Title: CHLRE_02g106600v5 (Small ribosomal subunit protein eS19) in Chlamydomonas reinhardtii

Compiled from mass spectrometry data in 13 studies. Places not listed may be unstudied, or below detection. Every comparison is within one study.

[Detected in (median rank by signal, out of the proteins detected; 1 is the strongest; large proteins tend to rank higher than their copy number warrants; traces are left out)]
cultured cells  #190 of 2600 (11 studies, middle half 130 to 260)

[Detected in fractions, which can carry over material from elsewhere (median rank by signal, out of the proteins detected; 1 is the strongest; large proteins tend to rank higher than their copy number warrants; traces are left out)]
cultured cells, thylakoids  #210 of 2200 (1 study)
cultured cells, membranes  #260 of 1800 (1 study)

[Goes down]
Chlamydomonas reinhardtii CC-4349 cells grown photoautotrophically; very low CO2 (24 h) vs high CO2, in wild type: 1.9x (n=6)